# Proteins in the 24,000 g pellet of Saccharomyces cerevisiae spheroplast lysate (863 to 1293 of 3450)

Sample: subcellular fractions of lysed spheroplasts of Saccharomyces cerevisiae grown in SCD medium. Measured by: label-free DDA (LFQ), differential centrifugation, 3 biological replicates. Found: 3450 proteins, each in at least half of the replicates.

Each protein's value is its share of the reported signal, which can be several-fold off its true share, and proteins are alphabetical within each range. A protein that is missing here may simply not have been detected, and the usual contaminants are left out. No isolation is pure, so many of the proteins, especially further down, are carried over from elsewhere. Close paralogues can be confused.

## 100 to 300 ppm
gene,name,usual location
ADE6,Phosphoribosylformylglycinamidine synthase,cytoplasm
ARC19,Actin-related protein 2/3 complex subunit 4,cytoplasm and cytoskeleton
ARP7,Actin-related protein 7,nucleus
BET1,Protein transport protein BET1,Golgi and endoplasmic reticulum
CDC12,Cell division control protein 12,membrane and bud neck
CPR8,Peptidyl-prolyl cis-trans isomerase CYP8,
DIM1,Dimethyladenosine transferase,cytoplasm and nucleus
DPP1,Diacylglycerol pyrophosphate phosphatase 1,vacuole
DUG1,Cys-Gly metallodipeptidase DUG1,cytoplasm and mitochondrion
ENP2,Ribosome biogenesis protein ENP2,nucleus and nucleolus
GCD10,tRNA (adenine(58)-N(1))-methyltransferase non-catalytic subunit TRM6,nucleus
GDT1,Divalent cation/proton antiporter GDT1,Golgi
GRH1,GRASP65 homolog protein 1,cytoplasm and Golgi
GSF2,Glucose-signaling factor 2,endoplasmic reticulum
IMH1,Golgin IMH1,cytoplasm and Golgi
INO4,Protein INO4,nucleus
LSM4,LSM complex subunit LSM4,nucleus and cytoplasm
LSP1,Sphingolipid long chain base-responsive protein LSP1,cytoplasm and cell cortex
MDR1,GTPase-activating protein GYP2,cytoplasm
MOT1,TATA-binding protein-associated factor MOT1,mitochondrion and nucleus
MRD1,Multiple RNA-binding domain-containing protein 1,nucleus
MUP1,High-affinity methionine permease,membrane
NET1,Nucleolar protein NET1,nucleus and nucleolus
NMA1,Nicotinamide/nicotinic acid mononucleotide adenylyltransferase 1,cytoplasm and nucleus
NOP14,Nucleolar complex protein 14,nucleus and nucleolus
NPP1,Ectonucleotide pyrophosphatase/phosphodiesterase 1,membrane
NPR1,Nitrogen permease reactivator protein,cytoplasm
NRD1,Protein NRD1,nucleus
OCH1,"Initiation-specific alpha-1,6-mannosyltransferase",endoplasmic reticulum and Golgi
PCS60,Oxalate--CoA ligase,peroxisome
PMI40,Mannose-6-phosphate isomerase,cytoplasm
PRS5,Ribose-phosphate pyrophosphokinase 5,cytoplasm
RAD30,DNA polymerase eta,nucleus
RCL1,rRNA processing protein RCL1,nucleus and nucleolus
RET2,Coatomer subunit delta,cytoplasm and Golgi
RFC2,Replication factor C subunit 2,nucleus
RPC53,DNA-directed RNA polymerase III subunit RPC4,nucleus
RPH1,DNA damage-responsive transcriptional repressor RPH1,nucleus
SBA1,Co-chaperone protein SBA1,
SNA3,Protein SNA3,membrane and late endosome membrane
TIF4632,Eukaryotic initiation factor 4F subunit p130,cytoplasm
TRS31,Trafficking protein particle complex subunit 31,Golgi and endoplasmic reticulum
TUB3,Tubulin alpha-3 chain,cytoplasm and cytoskeleton
TY1B-LR3,Transposon Ty1-LR3 Gag-Pol polyprotein,cytoplasm and nucleus
VPS13,Intermembrane lipid transfer protein VPS13,endosome membrane and mitochondrion
VPS45,Vacuolar protein sorting-associated protein 45,cytoplasm and vacuole
WBP1,Dolichyl-diphosphooligosaccharide--protein glycosyltransferase subunit WBP1,endoplasmic reticulum

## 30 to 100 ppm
symbol,name,usual location
ACF4,Assembly-complementing factor 4,
ADE13,Adenylosuccinate lyase,
ADE57,"Bifunctional purine biosynthetic protein ADE5,7",cytoplasm
ADH6,NADP-dependent alcohol dehydrogenase 6,cytoplasm and nucleus
ALB1,Ribosome biogenesis protein ALB1,cytoplasm and nucleus
ANT1,Peroxisomal adenine nucleotide transporter 1,peroxisome
APE2,"Aminopeptidase 2, mitochondrial",periplasm and cytoplasm
APL5,AP-3 complex subunit delta,Golgi and cytoplasmic vesicle
ARC18,Actin-related protein 2/3 complex subunit 3,cytoplasm and cytoskeleton
ARD1,N-terminal acetyltransferase A complex catalytic subunit ARD1,cytoplasm
ARG3,Ornithine carbamoyltransferase,cytoplasm
ARG4,Argininosuccinate lyase,
ARL3,ADP-ribosylation factor-like protein 3,Golgi
ARP4,Actin-related protein 4,nucleus
ASG1,Activator of stress genes 1,nucleus
AST1,Protein AST1,cell membrane and membrane raft
ATO3,Ammonia transport outward protein 3,cell membrane
AYR1,NADPH-dependent 1-acyldihydroxyacetone phosphate reductase,lipid droplet and mitochondrion
BBC1,Myosin tail region-interacting protein MTI1,cytoplasm and cytoskeleton
BOI1,BEM1-interacting protein 1,bud and bud neck
BSD2,Metal homeostatis protein BSD2,endoplasmic reticulum and vacuole
BUD22,Bud site selection protein 22,nucleus
BUD23,18S rRNA (guanine(1575)-N(7))-methyltransferase,cytoplasm and nucleus
CAB5,Dephospho-CoA kinase CAB5,endoplasmic reticulum and mitochondrion
CBF1,Centromere-binding protein 1,nucleus and mitochondrion
CCC2,Copper-transporting ATPase,Golgi
CCR4,CCR4-Not complex 3'-5'-exoribonuclease subunit Ccr4,cytoplasm and nucleus
CDC11,Cell division control protein 11,membrane and bud neck
CDC24,Cell division control protein 24,
CDC28,Cyclin-dependent kinase 1,
CDC36,General negative regulator of transcription subunit 2,cytoplasm and nucleus
CDC50,Phospholipid-transporting ATPase accessory subunit CDC50,Golgi and late endosome membrane
CDC53,Cell division control protein 53,cytoplasm and nucleus
CDC73,Cell division control protein 73,nucleus and nucleoplasm
CFT1,Protein CFT1,nucleus
CHC1,Clathrin heavy chain,cytoplasmic vesicle membrane and membrane
CHO1,CDP-diacylglycerol--serine O-phosphatidyltransferase,microsome membrane and endoplasmic reticulum
CHS5,Chitin biosynthesis protein CHS5,Golgi
CIN8,Kinesin-like protein CIN8,cytoplasm and cytoskeleton
CIT2,"Citrate synthase, peroxisomal",cytoplasm and peroxisome
CKA1,Casein kinase II subunit alpha,
CKB1,Casein kinase II subunit beta,
CLC1,Clathrin light chain,cytoplasmic vesicle membrane and membrane
COG1,Conserved oligomeric Golgi complex subunit 1,Golgi
COG3,Conserved oligomeric Golgi complex subunit 3,Golgi
COG5,Conserved oligomeric Golgi complex subunit 5,Golgi
COG6,Conserved oligomeric Golgi complex subunit 6,Golgi
COG8,Conserved oligomeric Golgi complex subunit 8,Golgi
CPT1,Cholinephosphotransferase 1,microsome membrane and endoplasmic reticulum
CRH1,Congo red hypersensitive protein 1,secreted and cell wall
CSG2,Mannosyl phosphorylinositol ceramide synthase regulatory protein CSG2,endoplasmic reticulum
CSL4,Exosome complex component CSL4,cytoplasm and nucleus
CTR9,RNA polymerase-associated protein CTR9,nucleus and nucleoplasm
CTS1,Endochitinase,secreted and cell wall
CYC1,Cytochrome c isoform 1,mitochondrion
DAK1,Dihydroxyacetone kinase 1,
DBP10,ATP-dependent RNA helicase DBP10,nucleus and nucleolus
DBP7,ATP-dependent RNA helicase DBP7,nucleus and nucleolus
DBR1,Lariat debranching enzyme,nucleus and cytoplasm
DCR2,Phosphatase DCR2,cytoplasm
DCW1,"Mannan endo-1,6-alpha-mannosidase DCW1",cell membrane
DID2,Vacuolar protein-sorting-associated protein 46,endosome membrane and endomembrane system
DIS3,Exosome complex exonuclease DIS3,cytoplasm and mitochondrion
DNF3,Probable phospholipid-transporting ATPase DNF3,Golgi and endosome membrane
DOM34,Protein DOM34,cytoplasm
DPB2,DNA polymerase epsilon subunit B,cytoplasm and nucleus
DPB4,DNA polymerase epsilon subunit D,nucleus
DRE2,Fe-S cluster assembly protein DRE2,cytoplasm and mitochondrion
DTD1,D-aminoacyl-tRNA deacylase,cytoplasm
DYS1,Deoxyhypusine synthase,
EAP1,Protein EAP1,cytoplasm
EDE1,EH domain-containing and endocytosis protein 1,cytoplasm
EIS1,Eisosome protein 1,cytoplasmic granule and cell membrane
ELP3,Elongator complex protein 3,cytoplasm and nucleus
ELP4,Elongator complex protein 4,cytoplasm and nucleus
EMC1,ER membrane protein complex subunit 1,endoplasmic reticulum
EMC5,ER membrane protein complex subunit 5,endoplasmic reticulum
EMW1,Essential for maintenance of the cell wall protein 1,cytoplasm and nucleus
ENA2,Sodium/potassium exporting P-type ATPase 2,cell membrane
ENP1,Essential nuclear protein 1,cytoplasm and nucleus
ERG28,Ergosterol biosynthetic protein 28,endoplasmic reticulum
ERG5,C-22 sterol desaturase ERG5,endoplasmic reticulum
ERG7,Lanosterol synthase ERG7,lipid droplet and endoplasmic reticulum
ERG8,Phosphomevalonate kinase,cytoplasm
ERV2,FAD-linked sulfhydryl oxidase ERV2,endoplasmic reticulum
ETT1,Enhancer of translation termination 1,nucleus
FAA3,Long-chain-fatty-acid--CoA ligase 3,cell membrane
FET5,Iron transport multicopper oxidase FET5,cell membrane
FHL1,Pre-rRNA-processing protein FHL1,nucleus
FLC2,Flavin carrier protein 2,endoplasmic reticulum
FMP52,"Protein FMP52, mitochondrial",mitochondrion
FOL2,GTP cyclohydrolase 1,
FPR2,Peptidyl-prolyl cis-trans isomerase FPR2,endoplasmic reticulum
FRA1,Putative Xaa-Pro aminopeptidase FRA1,cytoplasm
GAL11,Mediator of RNA polymerase II transcription subunit 15,nucleus
GAS3,"Probable 1,3-beta-glucanosyltransferase GAS3",secreted and cell wall
GAS5,"1,3-beta-glucanosyltransferase GAS5",secreted and cell wall
GCD1,Translation initiation factor eIF2B subunit gamma,cytoplasm and cytosol
GCD14,tRNA (adenine(58)-N(1))-methyltransferase catalytic subunit TRM61,nucleus
GCD2,Translation initiation factor eIF2B subunit delta,cytoplasm and cytosol
GCS1,ADP-ribosylation factor GTPase-activating protein GCS1,cytoplasm and mitochondrion
GDE1,Glycerophosphocholine phosphodiesterase GDE1,cytoplasm
GDH2,NAD-specific glutamate dehydrogenase,
GEA2,ARF guanine-nucleotide exchange factor 2,cytoplasm and cytosol
GET2,Golgi to ER traffic protein 2,endoplasmic reticulum and Golgi
GET4,Golgi to ER traffic protein 4,cytoplasm
GFA1,Glutamine--fructose-6-phosphate aminotransferase [isomerizing],
GIP3,GLC7-interacting protein 3,cytoplasm and endoplasmic reticulum
GIR2,Protein GIR2,
GLN4,Glutamine--tRNA ligase,
GLO3,ADP-ribosylation factor GTPase-activating protein GLO3,Golgi
GRX2,Glutaredoxin-2,cytoplasm and mitochondrion
GRX6,Monothiol glutaredoxin-6,vacuole
GTT1,Glutathione S-transferase 1,endoplasmic reticulum
HBS1,Elongation factor 1 alpha-like protein,cytoplasm
HCH1,Hsp90 co-chaperone HCH1,cytoplasm and nucleus
HIR3,Histone transcription regulator 3,nucleus and chromosome
HIS7,Imidazole glycerol phosphate synthase hisHF,
HMF1,Protein HMF1,cytoplasm and nucleus
HNT1,Adenosine 5'-monophosphoramidase HNT1,
HOM3,Aspartokinase,
HPR1,THO complex subunit HPR1,nucleus
HPT1,Hypoxanthine-guanine phosphoribosyltransferase,cytoplasm and nucleus
HRI1,Protein HRI1,cytoplasm and nucleus
HRR25,Casein kinase I homolog HRR25,cytoplasm and nucleus
HSP82,ATP-dependent molecular chaperone HSP82,cytoplasm
HUA2,Protein HUA2,cytoplasm
HXT1,Low-affinity glucose transporter HXT1,membrane
HXT2,High-affinity glucose transporter HXT2,membrane
IFA38,Very-long-chain 3-oxoacyl-CoA reductase,endoplasmic reticulum
IML2,Inclusion body clearance protein IML2,cytoplasm and nucleus
IOC2,ISWI one complex protein 2,nucleus
JSN1,Protein JSN1,
KAP95,Importin subunit beta-1,cytoplasm and nucleus
KEL3,Kelch repeat-containing protein 3,
KKQ8,Probable serine/threonine-protein kinase KKQ8,cytoplasm
LCB2,Serine palmitoyltransferase 2,cytoplasm and endoplasmic reticulum
LCB4,Sphingoid long chain base kinase 4,cell membrane and endoplasmic reticulum
LEO1,RNA polymerase-associated protein LEO1,nucleus and nucleoplasm
LSB3,LAS seventeen-binding protein 3,cytoplasm
LSG1,Large subunit GTPase 1,cytoplasm
LSM3,LSM complex subunit LSM3,nucleus and nucleolus
LSM7,LSM complex subunit LSM7,nucleus and nucleolus
LYS2,L-2-aminoadipate reductase,
MCA1,Metacaspase-1,cytoplasm and nucleus
MDN1,Midasin,nucleus and nucleolus
MES1,"Methionine--tRNA ligase, cytoplasmic",cytoplasm
MEX67,mRNA export factor MEX67,nucleus and cytoplasm
MIT1,Transcriptional regulator MIT1,cytoplasm and nucleus
MMS1,E3 ubiquitin-protein ligase linker protein MMS1,nucleus
MNL2,Putative endoplasmic reticulum mannosidase MNL2,endoplasmic reticulum
MOB1,DBF2 kinase activator protein MOB1,cytoplasm and nucleus
MOT2,General negative regulator of transcription subunit 4,cytoplasm and nucleus
MRN1,RNA-binding protein MRN1,cytoplasm
MRPL22,Large ribosomal subunit protein uL22m,mitochondrion
MSN4,Zinc finger protein MSN4,cytoplasm and nucleus
MTC1,Maintenance of telomere capping protein 1,cytoplasm and cytoplasmic vesicle
MVP1,Sorting nexin MVP1,cytoplasm and endosome membrane
NAB2,Nuclear polyadenylated RNA-binding protein NAB2,nucleus and cytoplasm
NAB3,Nuclear polyadenylated RNA-binding protein 3,nucleus and nucleoplasm
NAS6,Probable 26S proteasome regulatory subunit p28,
NAT5,N-alpha-acetyltransferase NAT5,cytoplasm
NCB2,Negative cofactor 2 complex subunit beta,nucleus
NCP1,NADPH--cytochrome P450 reductase,endoplasmic reticulum and mitochondrion
NKP1,Inner kinetochore subunit NKP1,nucleus and chromosome
NMT1,Glycylpeptide N-tetradecanoyltransferase,cytoplasm
NOC3,Nucleolar complex-associated protein 3,nucleus and nucleolus
NOC4,Nucleolar complex protein 4,nucleus and nucleolus
NOP8,60S ribosome subunit biogenesis protein NOP8,nucleus and nucleolus
NOT3,General negative regulator of transcription subunit 3,cytoplasm and nucleus
NPL6,Chromatin structure-remodeling complex subunit RSC7,nucleus
NPT1,Nicotinate phosphoribosyltransferase,cytoplasm and nucleus
ORC4,Origin recognition complex subunit 4,nucleus
OST1,Dolichyl-diphosphooligosaccharide--protein glycosyltransferase subunit 1,endoplasmic reticulum
PAF1,RNA polymerase II-associated protein 1,nucleus and nucleoplasm
PAN1,Actin cytoskeleton-regulatory complex protein PAN1,cell membrane and endosome membrane
PAT1,Deadenylation-dependent mRNA-decapping factor PAT1,cytoplasm and nucleus
PBI2,Protease B inhibitor 2,cytoplasm
PBP4,Protein PBP4,cytoplasm and nucleus
PCT1,Choline-phosphate cytidylyltransferase,membrane
PDP3,NuA3 HAT complex component PDP3,nucleus and cytoplasm
PDR5,Pleiotropic ABC efflux transporter of multiple drugs,cell membrane
PDX3,Pyridoxamine 5'-phosphate oxidase,mitochondrion
PEP3,Vacuolar membrane protein PEP3,vacuole
PEP8,Carboxypeptidase Y-deficient protein 8,
PEX14,Peroxisomal membrane protein PEX14,peroxisome
PGC1,Phosphatidylglycerol phospholipase C,mitochondrion and lipid droplet
PHO86,Inorganic phosphate transporter PHO86,membrane
PIS1,CDP-diacylglycerol--inositol 3-phosphatidyltransferase,microsome membrane and endoplasmic reticulum
PKC1,Protein kinase C-like 1,
PMT1,Dolichyl-phosphate-mannose--protein mannosyltransferase 1,endoplasmic reticulum
PMT4,Dolichyl-phosphate-mannose--protein mannosyltransferase 4,endoplasmic reticulum
POL1,DNA polymerase alpha catalytic subunit A,nucleus
POL12,DNA polymerase alpha subunit B,nucleus
POL3,DNA polymerase delta catalytic subunit,nucleus
POL30,Proliferating cell nuclear antigen,nucleus
PPN1,Endopolyphosphatase,vacuole and cytoplasm
PRB1,Cerevisin,vacuole
PRE10,Probable proteasome subunit alpha type-7,cytoplasm and nucleus
PRE4,Proteasome subunit beta type-7,cytoplasm and nucleus
PRE5,Proteasome subunit alpha type-6,cytoplasm and nucleus
PRE6,Proteasome subunit alpha type-4,cytoplasm and nucleus
PRE9,Proteasome subunit alpha type-3,cytoplasm and nucleus
PRI2,DNA primase large subunit,
PRK1,Actin-regulating kinase PRK1,cytoplasm and cytoskeleton
PRP19,Pre-mRNA-processing factor 19,nucleus
PSP2,Protein PSP2,cytoplasm and p-body
PST1,Cell wall mannoprotein PST1,cell membrane and secreted
PUF3,mRNA-binding protein PUF3,mitochondrion and cytoplasm
PUF4,Pumilio homology domain family member 4,
PUN1,Protein PUN1,cell membrane
QRI1,UDP-N-acetylglucosamine pyrophosphorylase,cytoplasm
RAD23,UV excision repair protein RAD23,nucleus and cytoplasm
RAP1,DNA-binding protein RAP1,nucleus and chromosome
RAS2,Ras-like protein 2,cell membrane
RCY1,Recyclin-1,cytoplasm and bud neck
REB1,DNA-binding protein REB1,nucleus
REI1,Cytoplasmic 60S subunit biogenesis factor REI1,cytoplasm
REP1,Partitioning protein REP1,nucleus
REP2,Partitioning protein REP2,nucleus
REX4,RNA exonuclease 4,nucleus
RFA1,Replication factor A protein 1,nucleus
RFA2,Replication factor A protein 2,nucleus
RFA3,Replication factor A protein 3,nucleus
RFC1,Replication factor C subunit 1,nucleus
RFC3,Replication factor C subunit 3,nucleus
RGD1,RHO GTPase-activating protein RGD1,cytoplasm
RHO3,GTP-binding protein RHO3,cell membrane
RHO5,GTP-binding protein RHO5,membrane and mitochondrion
RIB3,"3,4-dihydroxy-2-butanone 4-phosphate synthase",cytoplasm and nucleus
RIC1,Guanine nucleotide exchange factor subunit RIC1,Golgi
RIM11,Serine/threonine-protein kinase RIM11/MSD1,
RNA14,mRNA 3'-end-processing protein RNA14,nucleus and cytoplasm
RNT1,Ribonuclease 3,
ROK1,ATP-dependent RNA helicase ROK1,nucleus and nucleolus
RPA14,DNA-directed RNA polymerase I subunit RPA14,nucleus and nucleolus
RPB2,DNA-directed RNA polymerase II subunit RPB2,nucleus
RPC11,DNA-directed RNA polymerase III subunit RPC10,nucleus and nucleolus
RPC17,DNA-directed RNA polymerase III subunit RPC9,nucleus
RPC34,DNA-directed RNA polymerase III subunit RPC6,nucleus
RPC37,DNA-directed RNA polymerase III subunit RPC5,nucleus
RPD3,Histone deacetylase RPD3,cytoplasm and nucleus
RPE1,Ribulose-phosphate 3-epimerase,cytoplasm
RPF1,Ribosome production factor 1,nucleus and nucleolus
RPL15B,Large ribosomal subunit protein eL15B,cytoplasm
RPN10,26S proteasome regulatory subunit RPN10,
RPN7,26S proteasome regulatory subunit RPN7,nucleus
RPO21,DNA-directed RNA polymerase II subunit RPB1,nucleus
RPT1,26S proteasome regulatory subunit 7 homolog,cytoplasm and nucleus
RQT4,RQC trigger complex subunit RQT4,cytoplasm and cytosol
RRP14,Ribosomal RNA-processing protein 14,nucleus and nucleolus
RRP40,Exosome complex component RRP40,cytoplasm and nucleus
RSA4,Ribosome assembly protein 4,nucleus and nucleolus
RSC2,Chromatin structure-remodeling complex subunit RSC2,nucleus
RSC4,Chromatin structure-remodeling complex subunit RSC4,nucleus
RTS1,Serine/threonine-protein phosphatase 2A 56 kDa regulatory subunit delta isoform,cytoplasm and nucleus
RXT2,Transcriptional regulatory protein RXT2,nucleus
SAC6,Fimbrin,
SAS3,Histone acetyltransferase SAS3,nucleus
SBH1,Protein transport protein SBH1,endoplasmic reticulum
SBH2,Protein transport protein SBH2,endoplasmic reticulum
SCS7,Ceramide very long chain fatty acid hydroxylase SCS7,endoplasmic reticulum
SDO1,Ribosome maturation protein SDO1,cytoplasm and nucleus
SEC61,Protein transport protein SEC61,endoplasmic reticulum
SEC62,Translocation protein SEC62,endoplasmic reticulum
SEC66,Translocation protein SEC66,endoplasmic reticulum
SEC72,Translocation protein SEC72,cytoplasm
SEC8,Exocyst complex component SEC8,cytoplasm and cell membrane
SED5,Integral membrane protein SED5,membrane and Golgi
SEH1,Nucleoporin SEH1,nucleus and nuclear pore complex
SEN1,Helicase SEN1,nucleus
SER1,Phosphoserine aminotransferase,
SER33,D-3-phosphoglycerate dehydrogenase 2,
SEY1,Protein SEY1,endoplasmic reticulum
SFH5,Phosphatidylinositol transfer protein SFH5,cytoplasm and endoplasmic reticulum
SGN1,RNA-binding protein SGN1,cytoplasm
SHE2,SWI5-dependent HO expression protein 2,cytoplasm and nucleus
SHO1,High osmolarity signaling protein SHO1,cell membrane and bud
SHR3,Secretory component protein SHR3,endoplasmic reticulum
SIN3,Transcriptional regulatory protein SIN3,nucleus
SKI2,Antiviral helicase SKI2,cytoplasm
SKI3,Superkiller protein 3,cytoplasm and nucleus
SKI8,Antiviral protein SKI8,cytoplasm and nucleus
SKN7,Transcription factor SKN7,nucleus
SLA1,Actin cytoskeleton-regulatory complex protein SLA1,nucleus and cell membrane
SLC1,1-acyl-sn-glycerol-3-phosphate acyltransferase,lipid droplet
SLF1,Protein SLF1,
SLG1,Protein SLG1,cell membrane
SLH1,RQC trigger complex helicase SLH1,cytoplasm and cytosol
SLY1,Protein SLY1,cytoplasm and membrane
SMC1,Structural maintenance of chromosomes protein 1,nucleus and chromosome
SMY2,Protein SMY2,cytoplasm
SNF2,Transcription regulatory protein SNF2,nucleus
SNF4,5'-AMP-activated protein kinase subunit gamma,nucleus and cytoplasm
SOL3,6-phosphogluconolactonase 3,cytoplasm and nucleus
SPB1,27S pre-rRNA (guanosine(2922)-2'-O)-methyltransferase,nucleus and nucleolus
SPO14,Phospholipase D1,
SPT10,Protein SPT10,
SPT15,TATA-box-binding protein,nucleus
SRB4,Mediator of RNA polymerase II transcription subunit 17,nucleus
SRP1,Importin subunit alpha,cytoplasm and perinuclear region
SRP72,Signal recognition particle subunit SRP72,cytoplasm and endoplasmic reticulum
SRV2,Adenylyl cyclase-associated protein,cytoplasm and cytoskeleton
SSM4,ERAD-associated E3 ubiquitin-protein ligase DOA10,endoplasmic reticulum and nucleus
SST2,Protein SST2,
STE18,Guanine nucleotide-binding protein subunit gamma,membrane
STE4,Guanine nucleotide-binding protein subunit beta,
STE6,Alpha-factor-transporting ATPase,membrane
STH1,Nuclear protein STH1/NPS1,nucleus
SUA5,Threonylcarbamoyl-AMP synthase,cytoplasm and nucleus
SUR1,Mannosyl phosphorylinositol ceramide synthase SUR1,membrane
SWI3,SWI/SNF complex subunit SWI3,nucleus
SYH1,SMY2 homolog 2,cytoplasm
SYP1,Suppressor of yeast profilin deletion,bud neck
TAF12,SAGA complex/transcription factor TFIID complex subunit TAF12,nucleus
TAF14,Transcription initiation factor TFIID subunit 14,nucleus
TAF6,SAGA complex/transcription factor TFIID complex subunit TAF6,nucleus and cytoplasm
TAO3,Cell morphogenesis protein PAG1,
TAT1,Valine/tyrosine/tryptophan amino-acid permease 1,membrane
TCB2,Tricalbin-2,cell membrane and endoplasmic reticulum
TCB3,Tricalbin-3,cell membrane and endoplasmic reticulum
THO1,Protein THO1,
THR1,Homoserine kinase,
TMA20,Translation machinery-associated protein 20,cytoplasm
TMA22,Translation machinery-associated protein 22,cytoplasm
TMA23,Protein TMA23,nucleus and nucleolus
TMN2,Transmembrane 9 superfamily member 2,vacuole
TNA1,High-affinity nicotinic acid transporter,membrane
TOH1,"Probable circularly permuted 1,3-beta-glucanase YJL171C",cell membrane
TOP1,DNA topoisomerase 1,nucleus and nucleolus
TOP2,DNA topoisomerase 2,nucleus
TOS7,Uncharacterized membrane protein TOS7,vacuole and cell membrane
TPO5,Polyamine transporter TPO5,Golgi
TPS1,"Alpha,alpha-trehalose-phosphate synthase [UDP-forming] 56 kDa subunit",cytoplasm
TRE1,Uncharacterized protein TRE1,cell membrane
TRM112,Multifunctional methyltransferase subunit TRM112,cytoplasm and nucleus
TRM3,tRNA (guanosine(18)-2'-O)-methyltransferase,cytoplasm
TRP2,Anthranilate synthase component 1,
TRP3,Multifunctional tryptophan biosynthesis protein,
TRS120,Trafficking protein particle complex II-specific subunit 120,Golgi
TRS33,Trafficking protein particle complex subunit 33,Golgi and endoplasmic reticulum
TRS85,Trafficking protein particle complex III-specific subunit 85,preautophagosomal structure
TUB1,Tubulin alpha-1 chain,cytoplasm and cytoskeleton
TUB2,Tubulin beta chain,cytoplasm and cytoskeleton
TYS1,"Tyrosine--tRNA ligase, cytoplasmic",cytoplasm and nucleus
UBA1,Ubiquitin-activating enzyme E1 1,cytoplasm and nucleus
UME1,Transcriptional regulatory protein UME1,cytoplasm and nucleus
URA4,Dihydroorotase,
USO1,Intracellular protein transport protein USO1,cytoplasm and cytoskeleton
UTH1,Probable secreted beta-glucosidase UTH1,mitochondrion and secreted
UTP14,U3 small nucleolar RNA-associated protein 14,nucleus and nucleolus
UTP23,rRNA-processing protein UTP23,mitochondrion and nucleus
UTP30,Ribosome biogenesis protein UTP30,nucleus and nucleolus
VAC8,Vacuolar protein 8,vacuole
VMA8,V-type proton ATPase subunit D,vacuole
VPS41,Vacuolar protein sorting-associated protein 41,vacuole
VPS5,Vacuolar protein sorting-associated protein 5,cytoplasm and Golgi
VPS53,Vacuolar protein sorting-associated protein 53,Golgi and endosome membrane
VPS54,Vacuolar protein sorting-associated protein 54,Golgi and endosome membrane
VPS68,Vacuolar protein sorting-associated protein 68,vacuole and mitochondrion
VTC4,Vacuolar transporter chaperone complex subunit 4,vacuole and cytoplasm
VTH2/VTH1,VPS10 homolog 2,Golgi
WRS1,"Tryptophan--tRNA ligase, cytoplasmic",cytoplasm
WTM1,Transcriptional modulator WTM1,cytoplasm and nucleus
YBT1,ATP-dependent bile acid permease,vacuole
YCF1,Metal resistance protein YCF1,vacuole
YCR061W,Uncharacterized membrane protein YCR061W,membrane
YCR087C-A,UPF0743 protein YCR087C-A,nucleus and nucleolus
YER156C,MYG1 protein YER156C,
YGR210C,Uncharacterized GTP-binding protein YGR210C,
YIM1,Protein YIM1,lipid droplet and mitochondrion
YJU3,Monoglyceride lipase,lipid droplet and cytoplasm
YLR225C,Uncharacterized SVF1-like protein YLR225C,cytoplasm
YMC1,Mitochondrial glycine transporter YMC1,mitochondrion
YML020W,Uncharacterized protein YML020W,
YMR099C,Glucose-6-phosphate 1-epimerase,
YMR310C,Putative methyltransferase YMR310C,nucleus
YNL050C,Uncharacterized protein YNL050C,
YOL107W,Transmembrane protein 115 homolog,Golgi
YOR296W,Uncharacterized protein YOR296W,cytoplasm
YPR063C,Uncharacterized protein YPR063C,endoplasmic reticulum
YRB2,Ran-specific GTPase-activating protein 2,nucleus
ZPR1,Zinc finger chaperone ZPR1,cytoplasm and nucleus
ZRC1,Vacuolar zinc transporter ZRC1,vacuole